## Protein content of extracellular vesicles from human Expi293F cells (rows 1–286 of 2860)

Expi293F is a suspension-adapted derivative of the human embryonic kidney line HEK293, grown in chemically defined serum-free medium and widely used to manufacture biologics. Extracellular vesicles released by these cells were isolated by three independent approaches: ultracentrifugation, magnetic bead capture, and tangential flow filtration followed by size exclusion chromatography. The proteomes from the three preparations were combined to give a method-independent picture of vesicle contents, used here to screen for membrane proteins that sort efficiently into vesicles.

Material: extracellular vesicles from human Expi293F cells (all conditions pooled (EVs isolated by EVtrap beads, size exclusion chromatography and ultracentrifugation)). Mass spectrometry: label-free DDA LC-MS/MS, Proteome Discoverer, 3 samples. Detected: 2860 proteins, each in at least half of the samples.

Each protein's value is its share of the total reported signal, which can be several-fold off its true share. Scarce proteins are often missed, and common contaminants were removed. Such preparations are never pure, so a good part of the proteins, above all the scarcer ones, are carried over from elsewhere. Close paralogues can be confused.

Heat shock 70 kDa protein 1B (HSPA1B): 10%; Actin, cytoplasmic 1 (ACTB): 3.8%, usual location: cytoplasm and cytoskeleton; Alpha-enolase (ENO1): 2.2%, usual location: cytoplasm and cell membrane; Glucose-6-phosphate isomerase (GPI): 1.8%, usual location: cytoplasm and secreted; Galectin-3-binding protein (LGALS3BP): 1.8%, usual location: secreted and extracellular space; Heat shock protein HSP 90-alpha (HSP90AA1): 1.7%, usual location: nucleus and cytoplasm; Glyceraldehyde-3-phosphate dehydrogenase (GAPDH): 1.7%, usual location: cytoplasm and cytosol; Peptidyl-prolyl cis-trans isomerase (PPIB): 1.6%; Triosephosphate isomerase (TPI1): 1.5%, usual location: cytoplasm; Tubulin alpha chain (TUBA1C): 1.4%; Elongation factor 1-alpha (EEF1A1): 1.3%; Heat shock protein HSP 90-beta (HSP90AB1): 1.1%, usual location: cytoplasm and melanosome; Peptidyl-prolyl cis-trans isomerase A (PPIA): 0.93%, usual location: cytoplasm and secreted; Pyruvate kinase PKM (PKM): 0.9%, usual location: cytoplasm and nucleus; Tubulin beta-4B chain (TUBB4B): 0.87%, usual location: cytoplasm and cytoskeleton; Superoxide dismutase [Cu-Zn] (SOD1): 0.87%, usual location: cytoplasm and nucleus; Elongation factor 2 (EEF2): 0.78%, usual location: cytoplasm and nucleus.
Sodium/potassium-transporting ATPase subunit alpha-1 (ATP1A1): 0.67%, usual location: cell membrane and basolateral cell membrane; Fatty acid synthase (FASN): 0.64%, usual location: cytoplasm and melanosome; Phosphoglycerate kinase 1 (PGK1): 0.62%, usual location: cytoplasm and cytosol; Laminin subunit alpha-1 (LAMA1): 0.53%, usual location: secreted and extracellular space; GTP-binding nuclear protein Ran (RAN): 0.53%; Ubiquitin-like modifier-activating enzyme 1 (UBA1): 0.52%, usual location: cytoplasm and mitochondrion; Tubulin beta-2B chain (TUBB2B): 0.52%, usual location: cytoplasm and cytoskeleton; Laminin subunit beta-1 (LAMB1): 0.5%, usual location: secreted and extracellular space; Heat shock cognate 71 kDa protein (HSPA8): 0.49%, usual location: cytoplasm and melanosome; Ubiquitin-ribosomal protein eS31 fusion protein (RPS27A): 0.49%, usual location: cytoplasm and nucleus; Programmed cell death 6-interacting protein (PDCD6IP): 0.47%, usual location: cytoplasm and cytosol; 14-3-3 protein epsilon (YWHAE): 0.44%, usual location: nucleus and cytoplasm; Laminin subunit gamma-1 (LAMC1): 0.43%, usual location: secreted and extracellular space; Versican core protein (VCAN): 0.42%, usual location: secreted and extracellular space; T-complex protein 1 subunit theta (CCT8): 0.41%, usual location: cytoplasm and cytoskeleton; Phosphatidylethanolamine-binding protein 1 (PEBP1): 0.41%, usual location: cytoplasm; Cytoplasmic dynein 1 heavy chain 1 (DYNC1H1): 0.4%, usual location: cytoplasm and cytoskeleton.
Tenascin (TNC): 0.4%, usual location: secreted and extracellular space; Brain acid soluble protein 1 (BASP1): 0.39%, usual location: cell membrane and cell projection; Tubulin beta chain (TUBB): 0.37%; Agrin (AGRN): 0.36%, usual location: secreted and extracellular space; Peptidyl-prolyl cis-trans isomerase FKBP4 (FKBP4): 0.36%, usual location: cytoplasm and cytosol; Lactadherin (MFGE8): 0.35%, usual location: membrane and secreted; Myristoylated alanine-rich C-kinase substrate (MARCKS): 0.34%, usual location: cell membrane and cytoplasm; Clusterin (CLU): 0.32%, usual location: secreted and cytoplasm; Small ribosomal subunit protein RACK1 (RACK1): 0.32%, usual location: cell membrane and cytoplasm; Cofilin, non-muscle isoform (CFL1): 0.32%; T-complex protein 1 subunit beta (CCT2): 0.32%, usual location: cytoplasm; Prostaglandin F2 receptor negative regulator (PTGFRN): 0.31%, usual location: endoplasmic reticulum and Golgi; Clathrin heavy chain (CLTC): 0.29%; T-complex protein 1 subunit epsilon (CCT5): 0.28%, usual location: cytoplasm and cytoskeleton; Elongation factor 1-gamma (EEF1G): 0.28%; Myosin-9 (MYH9): 0.28%, usual location: cytoplasm and cytoskeleton; Adenosylhomocysteinase (AHCY): 0.27%, usual location: cytoplasm and melanosome.
Eukaryotic initiation factor 4A-I (EIF4A1): 0.27%, usual location: cytoplasm and perinuclear region; Carboxypeptidase D (CPD): 0.26%, usual location: cell membrane; C-1-tetrahydrofolate synthase, cytoplasmic (MTHFD1): 0.26%; ATP-citrate synthase (ACLY): 0.26%, usual location: cytoplasm and cytosol; Fructose-bisphosphate aldolase A (ALDOA): 0.26%, usual location: cytoplasm and myofibril; T-complex protein 1 subunit gamma (CCT3): 0.26%, usual location: cytoplasm; Transforming protein RhoA (RHOA): 0.26%, usual location: cell membrane and cytoplasm; Basigin (BSG): 0.25%; Neutral amino acid transporter B(0) (SLC1A5): 0.25%, usual location: cell membrane and melanosome; T-complex protein 1 subunit delta (CCT4): 0.24%, usual location: cytoplasm and melanosome; Helix-destabilizing protein (HNRNPA1): 0.24%; T-complex protein 1 subunit zeta (CCT6A): 0.24%, usual location: cytoplasm; D-3-phosphoglycerate dehydrogenase (PHGDH): 0.23%; T-complex protein 1 subunit alpha (TCP1): 0.23%, usual location: cytoplasm and cytosol; Small ribosomal subunit protein uS2 (RPSA): 0.23%, usual location: cell membrane and cytoplasm; CD81 antigen (CD81): 0.22%, usual location: cell membrane and basolateral cell membrane; L-lactate dehydrogenase (LDHB): 0.22%.
4F2 cell-surface antigen heavy chain (SLC3A2): 0.22%; Profilin-1 (PFN1): 0.22%, usual location: cytoplasm and cytoskeleton; Spectrin alpha chain, non-erythrocytic 1 (SPTAN1): 0.22%, usual location: cytoplasm and cytoskeleton; Peroxiredoxin-1 (PRDX1): 0.22%, usual location: cytoplasm and melanosome; Tubulin alpha-4A chain (TUBA4A): 0.22%, usual location: cytoplasm and cytoskeleton; Integrin beta (ITGB1): 0.21%; Filamin-A (FLNA): 0.21%, usual location: cytoplasm and cell cortex; 14-3-3 protein theta (YWHAQ): 0.21%, usual location: cytoplasm; Plastin-3 (PLS3): 0.21%, usual location: cytoplasm; Large ribosomal subunit protein uL10 (RPLP0): 0.2%, usual location: nucleus and cytoplasm; Nidogen-1 (NID1): 0.2%, usual location: secreted and extracellular space; Small ribosomal subunit protein uS3 (RPS3): 0.2%, usual location: cytoplasm and nucleus; Monocarboxylate transporter 1 (SLC16A1): 0.2%, usual location: cell membrane and basolateral cell membrane; Tubulin beta-2A chain (TUBB2A): 0.2%, seen in 2 of 3, usual location: cytoplasm and cytoskeleton; Eukaryotic translation initiation factor 3 subunit L (EIF3L): 0.19%, usual location: cytoplasm; Proliferation-associated protein 2G4 (PA2G4): 0.19%, usual location: cytoplasm and nucleus; Inorganic pyrophosphatase (PPA1): 0.19%, usual location: cytoplasm.
Parkinson disease protein 7 (PARK7): 0.19%, usual location: cell membrane and cytoplasm; T-complex protein 1 subunit eta (CCT7): 0.18%, usual location: cytoplasm; Tyrosine--tRNA ligase, cytoplasmic (YARS1): 0.18%, usual location: cytoplasm and nucleus; Exportin-2 (CSE1L): 0.18%, usual location: cytoplasm and nucleus; Spectrin beta chain, non-erythrocytic 1 (SPTBN1): 0.18%, usual location: cytoplasm and cytoskeleton; Ezrin (EZR): 0.18%, usual location: apical cell membrane and cell projection; 60S ribosomal protein L40 (UBA52): 0.18%; Stress-induced-phosphoprotein 1 (STIP1): 0.18%, usual location: cytoplasm and nucleus; Fibronectin (FN1): 0.18%, usual location: secreted and extracellular space; Ras-related protein Rab-11B (RAB11B): 0.18%, usual location: recycling endosome membrane and cytoplasmic vesicle; Bifunctional purine biosynthesis protein ATIC (ATIC): 0.17%, usual location: cytoplasm and cytosol; Serine/threonine-protein phosphatase 2A 65 kDa regulatory subunit A alpha isoform (PPP2R1A): 0.17%, usual location: cytoplasm and nucleus; Ras-related protein Rab-7a (RAB7A): 0.17%, usual location: cytoplasmic vesicle and phagosome membrane; Importin subunit beta-1 (KPNB1): 0.17%, usual location: cytoplasm and nucleus; Actin, gamma-enteric smooth muscle (ACTG2): 0.17%, usual location: cytoplasm and cytoskeleton; Large ribosomal subunit protein P2 (RPLP2): 0.17%; ADP-ribosylation factor 3 (ARF3): 0.16%, seen in 2 of 3, usual location: Golgi and cytoplasm.
Chloride intracellular channel protein 1 (CLIC1): 0.16%, usual location: nucleus and cytoplasm; Guanine nucleotide-binding protein G(I)/G(S)/G(T) subunit beta-1 (GNB1): 0.16%; 14-3-3 protein zeta/delta (YWHAZ): 0.16%, usual location: cytoplasm and melanosome; Ras-related protein Rap-1b (RAP1B): 0.16%, usual location: cell membrane and cytoplasm; Histone H4 (H4C1): 0.16%, usual location: nucleus and chromosome; Heat shock 70 kDa protein 4 (HSPA4): 0.16%, usual location: cytoplasm; RuvB-like 1 (RUVBL1): 0.16%, usual location: nucleus and nucleoplasm; Eukaryotic translation initiation factor 3 subunit A (EIF3A): 0.16%, usual location: cytoplasm; Sodium/potassium-transporting ATPase subunit beta-3 (ATP1B3): 0.16%, usual location: apical cell membrane and basolateral cell membrane; Phosphoglycerate mutase 1 (PGAM1): 0.16%; Cytochrome c (CYCS): 0.15%; Moesin (MSN): 0.15%, usual location: cell membrane and cytoplasm; Talin-1 (TLN1): 0.15%, usual location: cell projection and ruffle membrane; RuvB-like 2 (RUVBL2): 0.15%, usual location: nucleus and nucleoplasm; CD9 antigen (CD9): 0.15%; X-ray repair cross-complementing protein 6 (XRCC6): 0.14%, usual location: nucleus and chromosome; Syndecan binding protein (Syntenin), isoform CRA_a (SDCBP): 0.14%.
Large ribosomal subunit protein uL1 (RPL10A): 0.14%, usual location: cytoplasm; Cullin-associated NEDD8-dissociated protein 1 (CAND1): 0.14%, usual location: cytoplasm and nucleus; Apolipoprotein E (APOE): 0.14%, usual location: secreted and extracellular space; Nucleoside diphosphate kinase (NME1-NME2): 0.13%; Alanine--tRNA ligase (AARS1): 0.13%; MARCKS-related protein (MARCKSL1): 0.13%, usual location: cytoplasm and cytoskeleton; Heterogeneous nuclear ribonucleoproteins A2/B1 (HNRNPA2B1): 0.13%, usual location: nucleus and nucleoplasm; GST class-pi (GSTP1): 0.13%; Annexin A6 (ANXA6): 0.13%, usual location: cytoplasm and melanosome; L-lactate dehydrogenase A chain (LDHA): 0.13%, usual location: cytoplasm; Serine-threonine kinase receptor-associated protein (STRAP): 0.13%, usual location: cytoplasm and nucleus; Ras-related protein Rap-1A (RAP1A): 0.13%, usual location: cell membrane and cytoplasm; Cell division control protein 42 homolog (CDC42): 0.13%, usual location: cell membrane and cytoplasm; Catenin alpha-1 (CTNNA1): 0.13%, usual location: cytoplasm and cytoskeleton; Large ribosomal subunit protein uL11 (RPL12): 0.12%, usual location: cytoplasm; Phenylalanine--tRNA ligase beta subunit (FARSB): 0.12%, usual location: cytoplasm; Ras-related C3 botulinum toxin substrate 1 (RAC1): 0.12%, usual location: cell membrane and melanosome.
Creatine kinase B-type (CKB): 0.12%, usual location: cytoplasm and cytosol; 26S proteasome non-ATPase regulatory subunit 11 (PSMD11): 0.12%, usual location: nucleus and cytoplasm; 40S ribosomal protein S3a (RPS3A): 0.12%; Nucleophosmin (NPM1): 0.12%; Heterogeneous nuclear ribonucleoprotein K (HNRNPK): 0.12%, usual location: cytoplasm and nucleus; Histone H3.3 (H3-3A): 0.12%, seen in 2 of 3, usual location: nucleus and chromosome; Ferritin (FTH1): 0.12%, seen in 2 of 3; X-ray repair cross-complementing protein 5 (XRCC5): 0.11%, usual location: nucleus and nucleolus; Band 4.1-like protein 2 (EPB41L2): 0.11%, usual location: cytoplasm and cytoskeleton; Transferrin receptor protein 1 (TFRC): 0.11%, usual location: cell membrane and melanosome; Trifunctional purine biosynthetic protein adenosine-3 (GART): 0.11%; EGF-like repeat and discoidin I-like domain-containing protein 3 (EDIL3): 0.11%, usual location: secreted; Histone-binding protein RBBP7 (RBBP7): 0.11%, usual location: nucleus; Annexin A2 (ANXA2): 0.11%, usual location: secreted and extracellular space; Fibulin-1 (FBLN1): 0.1%; Transcription intermediary factor 1-beta (TRIM28): 0.1%, usual location: nucleus; Cytosol aminopeptidase (LAP3): 0.098%, usual location: cytoplasm.
45 kDa calcium-binding protein (SDF4): 0.098%; Transitional endoplasmic reticulum ATPase (VCP): 0.097%, usual location: cytoplasm and cytosol; TATA-binding protein-associated factor 2N (TAF15): 0.097%, usual location: nucleus and cytoplasm; TRPM8 channel-associated factor 1 (TCAF1): 0.097%, seen in 2 of 3, usual location: cell membrane; Peptidyl-prolyl cis-trans isomerase FKBP5 (FKBP5): 0.095%, usual location: cytoplasm and nucleus; Fibrillin-2 (FBN2): 0.095%, usual location: secreted and extracellular space; Macrophage migration inhibitory factor (MIF): 0.094%, usual location: secreted and cytoplasm; 2',3'-cyclic-nucleotide 3'-phosphodiesterase (CNP): 0.093%, usual location: membrane and melanosome; Ras-related protein Rab-1A (RAB1A): 0.093%, usual location: Golgi and endoplasmic reticulum; Mannosyl-oligosaccharide 1,2-alpha-mannosidase IA (MAN1A1): 0.089%, usual location: Golgi; Small ribosomal subunit protein eS4, X isoform (RPS4X): 0.089%, usual location: cytoplasm and nucleus; Eukaryotic translation initiation factor 3 subunit B (EIF3B): 0.088%, usual location: cytoplasm and stress granule; Spermidine synthase (SRM): 0.087%; Plasma membrane calcium-transporting ATPase 4 (ATP2B4): 0.087%, usual location: cell membrane and cell projection; Basement membrane-specific heparan sulfate proteoglycan core protein (HSPG2): 0.086%, usual location: secreted and extracellular space; 14-3-3 protein eta (YWHAH): 0.085%; 6-phosphogluconate dehydrogenase, decarboxylating (PGD): 0.085%, usual location: cytoplasm.
Histone H2B type 2-F (H2BC18): 0.085%, usual location: nucleus and chromosome; Laminin subunit alpha-5 (LAMA5): 0.085%, usual location: secreted and extracellular space; Eukaryotic translation initiation factor 4 gamma 1 (EIF4G1): 0.085%; Exportin-1 (XPO1): 0.084%, usual location: cytoplasm and nucleus; Small ribosomal subunit protein uS17 (RPS11): 0.083%, usual location: cytoplasm and nucleus; Heterogeneous nuclear ribonucleoprotein Q (SYNCRIP): 0.083%, usual location: cytoplasm and microsome; Poly [ADP-ribose] polymerase 1 (PARP1): 0.083%, usual location: chromosome and nucleus; 60S ribosomal protein L11 (RPL11): 0.083%; Plasma alpha-L-fucosidase (FUCA2): 0.082%, usual location: secreted; 14-3-3 protein gamma (YWHAG): 0.081%, usual location: cytoplasm and cytosol; Elongation factor 1-delta (EEF1D): 0.08%, usual location: nucleus; Aldo-keto reductase family 1 member B1 (AKR1B1): 0.079%, usual location: cytoplasm; Fascin (FSCN1): 0.079%, usual location: cytoplasm and cytosol; Myosin-10 (MYH10): 0.078%, usual location: cell projection and lamellipodium; N-alpha-acetyltransferase 15, NatA auxiliary subunit (NAA15): 0.078%, usual location: cytoplasm and nucleus; 26S proteasome non-ATPase regulatory subunit 2 (PSMD2): 0.078%; Elongation factor 1-beta (EEF1B2): 0.077%.
Proliferating cell nuclear antigen (PCNA): 0.077%, usual location: nucleus; Insulin-like growth factor 2 mRNA-binding protein 1 (IGF2BP1): 0.076%, usual location: nucleus and cytoplasm; Diadenosine tetraphosphate synthetase (GARS1): 0.076%; 26S proteasome non-ATPase regulatory subunit 13 (PSMD13): 0.076%; Threonine--tRNA ligase 1, cytoplasmic (TARS1): 0.076%, usual location: cytoplasm; Heat shock 70 kDa protein 4L (HSPA4L): 0.075%, usual location: cytoplasm and nucleus; Thioredoxin (TXN): 0.075%, usual location: nucleus and cytoplasm; Bifunctional glutamate/proline--tRNA ligase (EPRS1): 0.074%, usual location: cytoplasm and cytosol; Spliceosome RNA helicase DDX39B (DDX39B): 0.074%, usual location: nucleus and cytoplasm; Afadin (AFDN): 0.074%; 26S proteasome regulatory subunit 7 (PSMC2): 0.074%, usual location: cytoplasm; DNA repair nuclease/redox regulator APEX1 (APEX1): 0.074%, usual location: nucleus and nucleolus; Asparagine synthetase [glutamine-hydrolyzing] (ASNS): 0.074%; Phenylalanine--tRNA ligase (FARSA): 0.074%; Valine--tRNA ligase (VARS1): 0.073%; Small ribosomal subunit protein uS5 (RPS2): 0.073%, usual location: cytoplasm and nucleus; Desmoglein-2 (DSG2): 0.073%, usual location: cell membrane and cell junction.
Lupus La protein (SSB): 0.072%, usual location: nucleus; Kinesin-1 heavy chain (KIF5B): 0.072%, usual location: cytoplasm and cytoskeleton; 40S ribosomal protein S16 (RPS16): 0.071%; Small ribosomal subunit protein uS13 (RPS18): 0.071%, usual location: cytoplasm; E3 ubiquitin-protein ligase UBR4 (UBR4): 0.071%, usual location: cytoplasm and cytoskeleton; Eukaryotic translation initiation factor 3 subunit C (EIF3C): 0.071%, seen in 2 of 3, usual location: cytoplasm; 26S proteasome non-ATPase regulatory subunit 1 (PSMD1): 0.07%; Heterogeneous nuclear ribonucleoproteins C1/C2 (HNRNPC): 0.07%; Rab GDP dissociation inhibitor beta (GDI2): 0.07%, usual location: cytoplasm and membrane; Cochlin (COCH): 0.069%, usual location: secreted and extracellular space; Small ribosomal subunit protein eS10 (RPS10): 0.069%, usual location: cytoplasm and nucleus; Synaptic vesicle membrane protein VAT-1 homolog (VAT1): 0.068%, usual location: cytoplasm and mitochondrion; Prostaglandin E synthase 3 (PTGES3): 0.068%; Disintegrin and metalloproteinase domain-containing protein 10 (ADAM10): 0.068%, usual location: cell membrane and Golgi; Small ribosomal subunit protein uS10 (RPS20): 0.067%, usual location: cytoplasm; Heterogeneous nuclear ribonucleoprotein D0 (HNRNPD): 0.067%, usual location: nucleus and cytoplasm; Band 4.1-like protein 3 (EPB41L3): 0.067%.
Filamin-B (FLNB): 0.067%, usual location: cytoplasm and cell cortex; CTP synthase 1 (CTPS1): 0.066%, usual location: cytoplasm and cytosol; General vesicular transport factor p115 (USO1): 0.066%, usual location: cytoplasm and cytosol; Hydroxymethylglutaryl-CoA synthase, cytoplasmic (HMGCS1): 0.066%, usual location: cytoplasm; Ras-related protein Rab-10 (RAB10): 0.066%, usual location: cytoplasmic vesicle membrane and Golgi; Transaldolase (TALDO1): 0.066%, usual location: nucleus and cytoplasm; CD166 antigen (ALCAM): 0.066%, usual location: cell membrane and cell projection; 14-3-3 protein beta/alpha (YWHAB): 0.066%, usual location: cytoplasm and melanosome; Myosin light polypeptide 6 (MYL6): 0.065%; Collagen alpha-2(IV) chain (COL4A2): 0.065%, usual location: secreted and extracellular space; 60S ribosomal protein L5 (RPL5): 0.065%; 26S proteasome regulatory subunit 6A (PSMC3): 0.065%, usual location: cytoplasm and nucleus; 26S proteasome non-ATPase regulatory subunit 6 (PSMD6): 0.065%; 26S proteasome regulatory subunit 8 (PSMC5): 0.065%, usual location: cytoplasm and nucleus; Heterogeneous nuclear ribonucleoprotein H (HNRNPH1): 0.065%; Guanine nucleotide-binding protein subunit alpha-13 (GNA13): 0.064%, usual location: cell membrane and melanosome; Ribose-phosphate pyrophosphokinase 1 (PRPS1): 0.064%.
26S proteasome non-ATPase regulatory subunit 7 (PSMD7): 0.064%; Ubiquitin carboxyl-terminal hydrolase isozyme L1 (UCHL1): 0.064%, usual location: cytoplasm and endoplasmic reticulum; WD repeat-containing protein 1 (WDR1): 0.064%, usual location: cytoplasm and cytoskeleton; SUMO-activating enzyme subunit 2 (UBA2): 0.064%, usual location: cytoplasm and nucleus; Calcyclin-binding protein (CACYBP): 0.064%, usual location: nucleus and cytoplasm; Insulin receptor substrate 4 (IRS4): 0.064%, usual location: cell membrane; Complement decay-accelerating factor (CD55): 0.063%; Dyslexia-associated protein KIAA0319-like protein (KIAA0319L): 0.063%; Eukaryotic translation initiation factor 3 subunit I (EIF3I): 0.063%; Ras-related protein Ral-B (RALB): 0.062%, usual location: cell membrane and midbody; RNA-splicing ligase RtcB homolog (RTCB): 0.061%, usual location: nucleus and cytoplasm; Nuclear autoantigenic sperm protein (NASP): 0.061%, usual location: cytoplasm and nucleus; EH domain-containing protein 4 (EHD4): 0.061%, usual location: early endosome membrane and recycling endosome membrane; Heterogeneous nuclear ribonucleoprotein L (HNRNPL): 0.06%, usual location: nucleus and nucleoplasm; Obg-like ATPase 1 (OLA1): 0.06%, usual location: cytoplasm and nucleus; Carbonyl reductase [NADPH] 1 (CBR1): 0.06%, usual location: cytoplasm; Synaptosomal-associated protein 23 (SNAP23): 0.06%, usual location: cell membrane and synapse.
Protein PALS2 (PALS2): 0.06%, usual location: membrane; Chloride intracellular channel protein 4 (CLIC4): 0.059%, usual location: cytoplasm and cytoskeleton; RNA helicase (DDX17): 0.059%; Adenylyl cyclase-associated protein 1 (CAP1): 0.059%, usual location: cell membrane; Septin-9 (SEPTIN9): 0.059%, usual location: cytoplasm and cytoskeleton; GMP synthase [glutamine-hydrolyzing] (GMPS): 0.059%, usual location: cytoplasm and cytosol; NEDD8-conjugating enzyme Ubc12 (UBE2M): 0.059%; Mitogen-activated protein kinase 1 (MAPK1): 0.059%, usual location: cytoplasm and cytoskeleton; 40S ribosomal protein S14 (RPS14): 0.058%; Eukaryotic translation initiation factor 5A-1 (EIF5A): 0.058%, seen in 2 of 3, usual location: cytoplasm and nucleus; Multifunctional protein CAD (CAD): 0.058%, usual location: cytoplasm and nucleus; DNA-dependent protein kinase catalytic subunit (PRKDC): 0.058%, usual location: nucleus and nucleolus; 26S proteasome non-ATPase regulatory subunit 12 (PSMD12): 0.057%; 60 kDa chaperonin (HSPD1): 0.057%; Leucyl-tRNA synthetase (LARS1): 0.057%; 26S proteasome regulatory subunit 6B (PSMC4): 0.057%, usual location: cytoplasm and nucleus; 26S proteasome non-ATPase regulatory subunit 3 (PSMD3): 0.057%.
Glia-derived nexin (SERPINE2): 0.057%, usual location: secreted and extracellular space; Protein NDRG1 (NDRG1): 0.056%, usual location: cytoplasm and cytosol; Nucleosome assembly protein 1-like 1 (NAP1L1): 0.056%; Choline transporter-like protein 2 (SLC44A2): 0.056%, usual location: cell membrane and mitochondrion; Cytosolic acyl coenzyme A thioester hydrolase (ACOT7): 0.056%, usual location: cytoplasm and cytosol; Integrin alpha-6 (ITGA6): 0.055%, usual location: cell membrane; Catenin delta-1 (CTNND1): 0.055%; 60S ribosomal protein L17 (RPL17): 0.055%; Heterogeneous nuclear ribonucleoprotein A3 (HNRNPA3): 0.054%, usual location: nucleus; Early endosome antigen 1 (EEA1): 0.054%, usual location: cytoplasm and early endosome membrane; Guanine nucleotide-binding protein G(i) subunit alpha-3 (GNAI3): 0.054%, usual location: cytoplasm and cell membrane; 5'-AMP-activated protein kinase subunit beta-2 (PRKAB2): 0.054%, seen in 2 of 3; 26S proteasome regulatory subunit 10B (PSMC6): 0.054%; Small ribosomal subunit protein eS25 (RPS25): 0.054%, usual location: cytoplasm.

The most abundant proteins are those commonly carried by extracellular vesicles: HSP70 and HSP90 chaperones, actin and tubulins, glycolytic enzymes, and the vesicle markers ALIX (PDCD6IP), lactadherin (MFGE8), galectin-3-binding protein and PTGFRN. Basement-membrane and matrix proteins such as laminins, agrin, tenascin and versican also rank high, and these likely reflect secreted material that co-isolates with vesicles. The three isolation methods differ in purity, so some proteins may come from non-vesicular particles rather than from the vesicles themselves.